# Early endosome antigen 1 (Eea1), Rattus norvegicus

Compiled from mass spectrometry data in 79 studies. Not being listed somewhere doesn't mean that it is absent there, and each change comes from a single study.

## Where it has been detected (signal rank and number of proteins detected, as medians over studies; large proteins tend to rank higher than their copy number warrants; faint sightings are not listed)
neurointermediate lobe of pituitary; rank 180 of 7400 (2 studies, 150 to 210)
primitive heart tube; rank 420 of 7100 (1 study)
medial prefrontal cortex; rank 380 of 4500 (1 study)
right atrium; rank 460 of 5700 (1 study)
left atrium; rank 490 of 5600 (1 study)
INS-1E cells; rank 590 of 6300 (2 studies, 530 to 660)
left ventricle; rank 580 of 5400 (1 study)
right ventricle; rank 590 of 5300 (1 study)
cardiomyocyte-neuron co-culture; rank 420 of 2500 (1 study)
nucleus accumbens; rank 720 of 5900 (2 studies, 530 to 910)
medial amygdala; rank 660 of 4500 (1 study)
hippocampus; rank 830 of 4200 (10 studies, middle half 490 to 1200)
cardiomyocytes; rank 810 of 4000 (3 studies, 120 to 880)
cortical neurons; rank 890 of 4700 (1 study)
kidney; rank 1100 of 7300 (3 studies, 860 to 1100)
INS-1 cells; rank 1000 of 5000 (1 study)
RCS cells; rank 900 of 3400 (1 study)
neocortex; rank 900 of 3300 (1 study)
spinal cord; rank 1300 of 6700 (2 studies, 140 to 2500)
glomerulus; rank 1300 of 6200 (1 study)
atrial cardiomyocytes; rank 1100 of 4400 (1 study)
visual cortex; rank 750 of 1900 (1 study)
frontal cortex; rank 1300 of 5800 (2 studies, 480 to 2100)
heart; rank 1200 of 4300 (8 studies, middle half 1100 to 1700)
NR8383 cells; rank 1500 of 6000 (1 study)
PC12 cells; rank 1200 of 3700 (2 studies, 1100 to 1200)
heart left ventricle; rank 1100 of 3300 (4 studies, 230 to 1900)
cardiac fibroblasts; rank 1000 of 2800 (1 study)
brain; rank 1100 of 3600 (4 studies, 610 to 1600)
astrocytes; rank 1200 of 3700 (1 study)
cultured neuronal cells; rank 1500 of 6300 (1 study)
skeletal muscle; rank 1200 of 3400 (1 study)
Sertoli cells; rank 1400 of 4400 (1 study)
biotube graft; rank 820 of 1600 (1 study)
liver; rank 1300 of 3700 (7 studies, 170 to 2000)
heart primordium; rank 1800 of 7200 (1 study)
cerebral cortex; rank 1400 of 3900 (1 study)
bone marrow mesenchymal stromal cells; rank 1900 of 7300 (1 study)
lung; rank 2000 of 7600 (2 studies, 1100 to 2800)
R28 cells; rank 1600 of 4200 (1 study)
prostate; rank 1600 of 3900 (1 study)
kidney tubules; rank 1900 of 5900 (1 study)
cochlea; rank 1200 of 2000 (1 study)
spinal dorsal horn; rank 1200 of 1700 (1 study)
trigeminal ganglion; rank 2000 of 4800 (1 study)
spermatocytes; rank 2000 of 4300 (1 study)
testis; rank 2400 of 5600 (1 study)
submandibular gland; rank 2300 of 4700 (1 study)
spermatids; rank 2200 of 4200 (1 study)
oligodendrocyte precursor cells; rank 2300 of 3400 (1 study)
thymus; rank 2600 of 3800 (1 study)
cerebellum molecular layer; rank 3000 of 5100 (1 study)
cerebellar white matter; rank 3000 of 4900 (1 study)

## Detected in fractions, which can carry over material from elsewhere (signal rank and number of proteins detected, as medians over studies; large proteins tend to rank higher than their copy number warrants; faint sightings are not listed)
INS-1E cells, cytoplasm; rank 440 of 6800 (1 study)
frontal cortex, synaptosomes; rank 710 of 6700 (1 study)
INS-1E cells, nucleus; rank 1100 of 9300 (1 study)
right ventricle, mitochondria; rank 640 of 2500 (1 study)
hippocampus, synaptoneurosomes; rank 950 of 3800 (1 study)
L6 myoblasts, membranes; rank 1700 of 6200 (1 study)

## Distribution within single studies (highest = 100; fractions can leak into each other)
kidney 100, lung 56, skeletal muscle 49, testis 21
fractions of INS-1E cells: cytoplasm 100, whole 58, nucleus 34, membranes 4

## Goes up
7-day myotubes vs undifferentiated myoblasts, in membrane-enriched fraction of rat L6 myoblast cell line differentiated into myotubes: 1.8x (n=3)

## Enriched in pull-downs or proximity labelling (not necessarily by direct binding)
biotinylated (+H2O2) vs non-activated (-H2O2) Cavβ2b-APEX2 pull-down, in streptavidin pull-downs from adult rat cardiomyocytes expressing Cavβ2b-V5-APEX2, treated with biotin-phenol: quantified only in with H2O2 (n=3)

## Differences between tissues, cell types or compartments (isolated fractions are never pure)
cardiac fibroblasts vs cardiomyocytes, in Rattus norvegicus: 1.6x lower (n=3)
membrane fraction vs total lysate, in Rattus norvegicus INS-1E cells: 18x lower (n=3)
nucleus vs total lysate, in Rattus norvegicus INS-1E cells: 1.6x lower (n=3)
tubules vs glomeruli, after ex vivo perifusion, in Rattus norvegicus: 2x lower (n=3)
lung vs kidney, in Rattus norvegicus: 1.9x lower (n=4)
leg muscle vs kidney, in Rattus norvegicus: 1.7x lower (n=4)
testis vs kidney, in Rattus norvegicus: 4.6x lower (n=4)

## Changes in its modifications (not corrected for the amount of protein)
S15 phosphorylation (F1LUA1): thapsigargin vs untreated, in differentiated rat L6 myotubes: quantified only in thapsigargin (n=4)